== Proteins of adult Drosophila melanogaster bodies from control and neuronal alpha-synuclein flies (1 to 270 of 7032) ==

Adult fruit flies expressing human alpha-synuclein in neurons, driven through the Q binary expression system from the synaptobrevin promoter, were compared with control flies. The heads were removed and the bodies (thorax and abdomen) analysed. Alpha-synuclein is the main component of Lewy bodies in Parkinson's disease, and the body was examined because gut and bladder symptoms often precede the motor signs of the disease. Both genotypes are combined here.

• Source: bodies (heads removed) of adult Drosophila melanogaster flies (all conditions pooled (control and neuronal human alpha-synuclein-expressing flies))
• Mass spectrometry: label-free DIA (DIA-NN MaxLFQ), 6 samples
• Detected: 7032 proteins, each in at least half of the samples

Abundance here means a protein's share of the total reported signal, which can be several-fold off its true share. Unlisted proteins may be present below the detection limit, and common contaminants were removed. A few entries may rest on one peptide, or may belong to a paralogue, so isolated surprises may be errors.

1. Act88F (Actin, indirect flight muscle); 2%
2. Mhc (Myosin heavy chain, muscle); 1.7%
3. blw (ATP synthase subunit alpha, mitochondrial); 1.7%
4. sesB (ADP,ATP carrier protein); 1.6%
5. Cs1 (Probable citrate synthase, mitochondrial); 1.3%
6. SERCA (Calcium-transporting ATPase sarcoplasmic/endoplasmic reticulum type); 1.3%
7. EbpII (Ejaculatory bulb-specific protein 2); 1.3%
8. ATPsynbeta (ATP synthase subunit beta, mitochondrial); 1.2%
9. Adh (Alcohol dehydrogenase); 1.1%
10. Gapdh1 (Glyceraldehyde-3-phosphate dehydrogenase 1); 1.1%
11. Scp1 (GH15296p); 0.98%
12. Argk1 (Arginine kinase 1); 0.94%
13. Eno (Enolase); 0.86%
14. Mlc2 (Myosin regulatory light chain 2); 0.79%
15. Sfp60F (Seminal fluid protein 60F, isoform A); 0.74%
16. up (Troponin T, skeletal muscle); 0.68%
17. mAcon1 (Aconitate hydratase, mitochondrial); 0.66%
18. Cyt-c-p (Cytochrome c-2); 0.66%
19. Ald1 (Fructose-bisphosphate aldolase); 0.64%
20. Act79B (Actin, larval muscle); 0.63%
21. wupA (Troponin I); 0.61%
22. Gapdh2 (Glyceraldehyde-3-phosphate dehydrogenase 2); 0.59%
23. Mdh2 (Malate dehydrogenase); 0.57%
24. porin (Voltage-dependent anion-selective channel); 0.57%
25. Gpdh1 (Glycerol-3-phosphate dehydrogenase [NAD(+)], cytoplasmic); 0.56%
26. Acp36DE (Accessory gland protein Acp36DE); 0.55%
27. Mpcp1 (Phosphate carrier protein, mitochondrial); 0.53%
28. Glyp (Glycogen phosphorylase); 0.52%
29. Acp53C14b (ACP53C14B); 0.5%
30. Tm2 (Tropomyosin-2); 0.49%
31. Ebp (Ejaculatory bulb-specific protein 1); 0.49%
32. RpS27A (Ubiquitin-ribosomal protein eS31 fusion protein); 0.47%
33. Sfp87B (GEO13347p1); 0.46%
34. ATPsyndelta (ATP synthase, delta subunit, isoform A); 0.45%
35. ATPsynG (ATP synthase subunit); 0.42%
36. Mf (Mf5 protein); 0.42%
37. Act57B (Actin-57B); 0.41%
38. ATPsyngamma (ATP synthase subunit gamma, mitochondrial); 0.41%
39. ATPsynF (Putative ATP synthase subunit f, mitochondrial); 0.41%
40. mAcon2 (Aconitate hydratase, mitochondrial); 0.41%
41. Sfp24Bb (Seminal fluid protein 24Bb); 0.4%
42. Mlp60A (Muscle LIM protein 1); 0.39%
43. eEF1alpha1 (Elongation factor 1-alpha 1); 0.38%
44. mt:CoII (Cytochrome c oxidase subunit 2); 0.38%
45. fln (Flightin); 0.38%
46. ATPsynB (ATP synthase subunit b, mitochondrial); 0.37%
47. RFeSP (Cytochrome b-c1 complex subunit Rieske, mitochondrial); 0.35%
48. Idh3a (Probable isocitrate dehydrogenase [NAD] subunit alpha, mitochondrial); 0.35%
49. Cyp4g1 (Cytochrome P450 4g1); 0.34%
50. muc (Dihydrolipoyllysine-residue acetyltransferase); 0.33%
51. Mlc1 (Myosin light chain alkali); 0.33%
52. Dmel\CG1737 (FI19420p1); 0.32%
53. Actn (Alpha-actinin, sarcomeric); 0.32%
54. awd (Nucleoside diphosphate kinase); 0.31%
55. ATPsynD (ATP synthase subunit d, mitochondrial); 0.31%
56. UQCR-Q (Complex III subunit 8); 0.3%
57. GstS1 (Glutathione S-transferase S1); 0.3%
58. Pyk (Pyruvate kinase); 0.28%
59. ScsbetaA (Succinate--CoA ligase); 0.28%
60. ATPsynO (ATP synthase subunit O, mitochondrial); 0.28%
61. COX4 (Cytochrome c oxidase subunit 4); 0.28%
62. alphaTub84B (Tubulin alpha-1 chain); 0.27%
63. Cyt-c1 (Cytochrome c1, isoform A); 0.27%
64. UGP (UTP--glucose-1-phosphate uridylyltransferase); 0.27%
65. Cyp1 (Peptidyl-prolyl cis-trans isomerase); 0.27%
66. Tm1 (Tropomyosin-1, isoforms 33/34); 0.27%
67. Fkbp12 (Peptidyl-prolyl cis-trans isomerase Fkbp12); 0.26%
68. Mlp84B (Muscle LIM protein Mlp84B); 0.26%
69. UQCR-C1 (Mitochondrial-processing peptidase subunit beta); 0.26%
70. Spn77Bc (GH21475p); 0.26%
71. Pglym78 (Phosphoglycerate mutase); 0.25%
72. SdhA (Succinate dehydrogenase [ubiquinone] flavoprotein subunit, mitochondrial); 0.25%
73. UQCR-C2 (AT02348p); 0.25%
74. Strn-Mlck (Stretchin-Mlck, isoform U); 0.25%
75. roh (Reduction of Rh1, isoform A); 0.24%
76. His4 (Histone H4); 0.24%
77. His2B (Histone H2B); 0.24%
78. alphaTub85E (Tubulin alpha-2 chain); 0.23%
79. Scsalpha1 (Succinate--CoA ligase [ADP/GDP-forming] subunit alpha, mitochondrial); 0.23%
80. Gpo1 (Glycerol-3-phosphate dehydrogenase); 0.23%
81. Mpcp2 (Phosphate carrier protein, mitochondrial); 0.23%
82. Atpalpha (Sodium/potassium-transporting ATPase subunit alpha); 0.23%
83. flr (Actin-interacting protein 1); 0.22%
84. Act42A (Actin-42A); 0.22%
85. Idh (Isocitrate dehydrogenase); 0.22%
86. Prm (Paramyosin, long form); 0.22%
87. Dmel\CG17097 (AB hydrolase-1 domain-containing protein); 0.22%
88. Dmel\CG11414 (RING-type E3 ubiquitin transferase); 0.22%
89. Tkt (transketolase); 0.21%
90. Pdhb (Pyruvate dehydrogenase E1 component subunit beta, mitochondrial); 0.21%
91. CG17093 (GH11711p); 0.21%
92. Echs1 (Enoyl-CoA hydratase, short chain 1, isoform A); 0.21%
93. anon-WO0140519.48 (10 kDa heat shock protein, mitochondrial); 0.21%
94. Spn38F (Serpin 38F, isoform A); 0.21%
95. smp-30 (Regucalcin); 0.2%
96. Nc73EF (Oxoglutarate dehydrogenase (succinyl-transferring)); 0.2%
97. Had1 (Beta hydroxy acid dehydrogenase 1, isoform A); 0.2%
98. FASN1 (3-oxoacyl-[acyl-carrier-protein] reductase); 0.2%
99. Mcad (Medium-chain specific acyl-CoA dehydrogenase, mitochondrial); 0.2%
100. Pdha (Pyruvate dehydrogenase E1 component subunit alpha); 0.19%
101. Idh3b (Isocitric dehydrogenase subunit beta); 0.19%
102. His2Av (Histone H2A.v); 0.19%
103. alpha-KGDHC (Dihydrolipoyllysine-residue succinyltransferase component of 2-oxoglutarate dehydrogenase complex, mitochondrial); 0.19%
104. apolpp (Apolipophorins); 0.19%
105. Tpi (Triosephosphate isomerase); 0.19%
106. anon-WO0153538.36 (Acetyl-CoA deacylase); 0.18%
107. Idh3g (Isocitrate dehydrogenase (NAD(+)) 3 non-catalytic subunit gamma, isoform A); 0.18%
108. Aldh (Aldehyde dehydrogenase); 0.18%
109. COX5B (Cytochrome c oxidase subunit 5B, isoform A); 0.18%
110. Prx5 (Peroxiredoxin-5); 0.18%
111. Fer2LCH (Ferritin); 0.17%
112. Est-6 (Esterase-6); 0.17%
113. CG10977 (Uncharacterized protein, isoform F); 0.17%
114. ox (Cytochrome b-c1 complex subunit 9); 0.17%
115. Spn28F (Serpin 28F); 0.17%
116. Prx2 (Peroxiredoxin 2); 0.17%
117. Ar1 (Aldo-keto reductase 1B); 0.16%
118. cype (Cyclope, isoform A); 0.16%
119. Men (Malic enzyme); 0.16%
120. Pgk (Phosphoglycerate kinase); 0.16%
121. Hsp60A (Heat shock protein 60A); 0.16%
122. betaTub56D (Tubulin beta-1 chain); 0.16%
123. Tps1 (BcDNA.GH08860); 0.16%
124. by (Blistery, isoform A); 0.16%
125. Dmel\CG18135 (Uncharacterized protein, isoform D); 0.16%
126. Fum1 (Fumarate hydratase); 0.16%
127. kst (Karst, isoform E); 0.15%
128. Mdh1 (Malate dehydrogenase); 0.15%
129. Tsf1 (Transferrin); 0.15%
130. Tppl (Trehalose 6-phosphate phosphatase); 0.15%
131. Cat (Catalase); 0.15%
132. 14-3-3epsilon (14-3-3 protein epsilon); 0.15%
133. Dmel\CG7409 (CG7409); 0.15%
134. Hsp83 (Heat shock protein 83); 0.15%
135. 14-3-3zeta (14-3-3 protein zeta); 0.15%
136. Sord1 (Sorbitol dehydrogenase); 0.15%
137. Hsc70-4 (Heat shock 70 kDa protein cognate 4); 0.15%
138. Sod1 (Superoxide dismutase [Cu-Zn]); 0.14%
139. Acp26Aa (Accessory gland-specific peptide 26Aa); 0.14%
140. Pgi (Glucose-6-phosphate isomerase); 0.14%
141. RpS6 (Small ribosomal subunit protein eS6); 0.14%
142. ND-18 (NADH dehydrogenase [ubiquinone] iron-sulfur protein 4, mitochondrial); 0.13%
143. SdhB (Succinate dehydrogenase [ubiquinone] iron-sulfur subunit, mitochondrial); 0.13%
144. fabp (Fatty acid binding protein, isoform C); 0.13%
145. Vha26 (V-type proton ATPase subunit E); 0.13%
146. Vha68-2 (V-type proton ATPase catalytic subunit A isoform 2); 0.13%
147. Zasp52 (PDZ and LIM domain protein Zasp); 0.13%
148. Cpr49Ae (Cuticular protein 49Ae); 0.13%
149. Dmel\CG34034 (Uncharacterized protein); 0.12%
150. His3 (Histone H3); 0.12%
151. Gdh (Glutamate dehydrogenase, mitochondrial); 0.12%
152. Dmel\CG42481 (GEO10376p1); 0.12%
153. ND-51 (NADH dehydrogenase [ubiquinone] flavoprotein 1, mitochondrial); 0.12%
154. COX6B (Cytochrome c oxidase subunit); 0.12%
155. GstD1 (Glutathione S-transferase D1); 0.12%
156. Rtnl1 (Reticulon-like protein); 0.12%
157. E3 (Dihydrolipoyl dehydrogenase); 0.12%
158. P5CS (Delta-1-pyrroline-5-carboxylate synthase); 0.12%
159. eEF2 (Eukaryotic translation elongation factor 2); 0.12%
160. cg7461 (Very long-chain specific acyl-CoA dehydrogenase, mitochondrial); 0.12%
161. ND-49 (Complex I-49kD); 0.11%
162. ND-MLRQ (GEO09626p1); 0.11%
163. PCB (Pyruvate carboxylase); 0.11%
164. betaTub85D (Tubulin beta-2 chain); 0.11%
165. Pfk (ATP-dependent 6-phosphofructokinase); 0.11%
166. PHGPx (Glutathione peroxidase); 0.11%
167. Dmel\CG5162 (FI01450p); 0.11%
168. levy (Levy, isoform A); 0.11%
169. RpL27A (Large ribosomal subunit protein uL15); 0.11%
170. ND-24 (NADH dehydrogenase (Ubiquinone) 24 kDa subunit, isoform A); 0.11%
171. Pgm1 (Phosphoglucomutase 1); 0.11%
172. bt (Bent, isoform F); 0.11%
173. UK114 (RutC family protein UK114); 0.11%
174. tmn (RE20510p); 0.11%
175. Hsc70-3 (Endoplasmic reticulum chaperone BiP); 0.1%
176. regucalcin (Regucalcin, isoform D); 0.1%
177. wal (Electron transfer flavoprotein subunit alpha); 0.1%
178. ND-75 (NADH-ubiquinone oxidoreductase 75 kDa subunit, mitochondrial); 0.1%
179. Gs2 (Glutamine synthetase 2 cytoplasmic); 0.1%
180. CG9480 (Uncharacterized protein, isoform B); 0.1%
181. RpL4 (Large ribosomal subunit protein uL4); 0.097%
182. scu (3-hydroxyacyl-CoA dehydrogenase type-2); 0.097%
183. eEF5 (Eukaryotic translation initiation factor 5A); 0.096%
184. Dmel\CG43147 (Uncharacterized protein, isoform B); 0.096%
185. Rack1 (Small ribosomal subunit protein RACK1); 0.096%
186. TpnC4 (FI07231p); 0.095%
187. ND-20 (Probable NADH dehydrogenase [ubiquinone] iron-sulfur protein 7, mitochondrial); 0.094%
188. Galt (Probable galactose-1-phosphate uridylyltransferase); 0.094%
189. Sgp (Fatty acyl-CoA reductase); 0.093%
190. Phb2 (Prohibitin); 0.093%
191. ND-23 (NADH dehydrogenase (ubiquinone) 23 kDa subunit); 0.093%
192. Sfp33A3 (GEO13384p1); 0.093%
193. tsr (Cofilin/actin-depolymerizing factor homolog); 0.092%
194. ND-B14 (Complex I-B14); 0.092%
195. RpL12 (60S ribosomal protein L12); 0.091%
196. ND-42 (NADH dehydrogenase [ubiquinone] 1 alpha subcomplex subunit 10, mitochondrial); 0.091%
197. Phb1 (Prohibitin 1); 0.09%
198. SdhC (Succinate dehydrogenase cytochrome b560 subunit, mitochondrial); 0.089%
199. RpL13 (Large ribosomal subunit protein eL13); 0.089%
200. Acaa (HL08109p); 0.088%
201. Alat (alanine transaminase); 0.088%
202. Sod2 (Superoxide dismutase [Mn], mitochondrial); 0.087%
203. sea (Citrate transport protein); 0.087%
204. BP1015 (DUF753 domain-containing protein); 0.087%
205. UQCR-6.4 (GEO11443p1); 0.087%
206. ND-B14.7 (Complex I-B14.7); 0.087%
207. RpL7A (Large ribosomal subunit protein eL8); 0.087%
208. RpL23 (Large ribosomal subunit protein uL14); 0.087%
209. ATPCL (ATP-citrate synthase); 0.086%
210. EG:BACR7A4.14 (EG:BACR7A4.14 protein); 0.086%
211. Porin2 (GH26960p); 0.084%
212. Got2 (Aspartate aminotransferase); 0.084%
213. Pdi (Protein disulfide-isomerase); 0.084%
214. Bsg (Basigin, isoform G); 0.083%
215. Mal-A1 (Maltase A1); 0.083%
216. Obp44a (Odorant-binding protein 44a, isoform A); 0.082%
217. ND-19 (NADH dehydrogenase [ubiquinone] 1 alpha subcomplex subunit 8); 0.082%
218. Mtpalpha (Enoyl-CoA hydratase); 0.081%
219. Dmel\CG10527 (Farnesoic acid O-methyl transferase domain-containing protein); 0.081%
220. ND-B22 (NADH dehydrogenase [ubiquinone] 1 beta subcomplex subunit 9); 0.081%
221. ND-39 (NADH dehydrogenase (Ubiquinone) 39 kDa subunit, isoform A); 0.081%
222. Dmel\CG3609 (Trans-1,2-dihydrobenzene-1,2-diol dehydrogenase); 0.081%
223. RpS15Aa (Small ribosomal subunit protein uS8A); 0.08%
224. Hsp68 (Heat shock protein 68); 0.08%
225. AGBE (1,4-alpha-glucan branching enzyme); 0.079%
226. ETFB (Electron transfer flavoprotein subunit beta); 0.079%
227. RpS20 (Small ribosomal subunit protein uS10); 0.079%
228. RpS10b (Small ribosomal subunit protein eS10B); 0.078%
229. RpS18 (Small ribosomal subunit protein uS13); 0.078%
230. Sap-r (BcDNA.GH08312); 0.077%
231. EbpIII (Ejaculatory bulb-specific protein 3); 0.077%
232. Fdh (Alcohol dehydrogenase class-3); 0.077%
233. lectin-30A (IP20609p); 0.077%
234. RpS9 (Small ribosomal subunit protein uS4); 0.076%
235. tobi (RE74917p); 0.076%
236. RpL18 (Large ribosomal subunit protein eL18); 0.076%
237. RpS2 (Small ribosomal subunit protein uS5); 0.076%
238. anon-WO0140519.58 (Fatty acyl-CoA reductase); 0.075%
239. RpS13 (Small ribosomal subunit protein uS15); 0.075%
240. Paics (Bifunctional phosphoribosylaminoimidazole carboxylase/phosphoribosylaminoimidazole succinocarboxamide synthetase); 0.075%
241. glob1 (GEO09476p1); 0.075%
242. Cpr49Ab (Cuticular protein 49Ab); 0.075%
243. RpL23A (FI01658p); 0.075%
244. UQCR-14 (Cytochrome b-c1 complex subunit 7); 0.074%
245. ND-30 (NADH dehydrogenase [ubiquinone] iron-sulfur protein 3, mitochondrial); 0.074%
246. AnxB9 (Annexin B9); 0.073%
247. COX7AL2 (Cytochrome c oxidase subunit 7A-like 2, isoform A); 0.073%
248. Taldo (Probable transaldolase); 0.072%
249. mt:CoI (Cytochrome c oxidase subunit 1); 0.072%
250. rush (Pleckstrin homology domain-containing family F member 1 homolog); 0.07%
251. Cys (Cystatin-like protein); 0.07%
252. RpL5 (Large ribosomal subunit protein uL18); 0.07%
253. His1:CG33801 (Histone H1); 0.07%
254. Chchd3 (Coiled-coil-helix-coiled-coil-helix domain containing 3); 0.07%
255. ATPsynE (ATP synthase subunit e, mitochondrial); 0.069%
256. CtsK2 (RH39096p); 0.069%
257. Vha55 (V-type proton ATPase subunit B); 0.069%
258. sls (Titin); 0.068%
259. RpS3A (Small ribosomal subunit protein eS1); 0.068%
260. Ge-1 (Enhancer of mRNA-decapping protein 4 homolog); 0.068%
261. Dmel\CG10911 (RE12410p); 0.068%
262. ND-13B (NADH dehydrogenase (Ubiquinone) 13 kDa B subunit); 0.068%
263. RpL13A (Large ribosomal subunit protein uL13); 0.068%
264. Phgdh (GH03305p); 0.068%
265. RpS7 (Small ribosomal subunit protein eS7); 0.067%
266. Men-b (Malic enzyme); 0.067%
267. RpL10Ab (Large ribosomal subunit protein uL1); 0.067%
268. Plc21C (1-phosphatidylinositol 4,5-bisphosphate phosphodiesterase classes I and II); 0.066%
269. Treh (Trehalase); 0.066%
270. RpL27 (60S ribosomal protein L27); 0.066%

Flight muscle proteins (flight-muscle actin, myosin heavy chain, troponins, flightin) and mitochondrial energy enzymes such as citrate synthase and ATP synthase dominate the list. Seminal fluid and ejaculatory bulb proteins (EbpII, Sfp60F, Acp36DE, Sfp24Bb) are also abundant, showing that male reproductive tissue contributes to the bodies.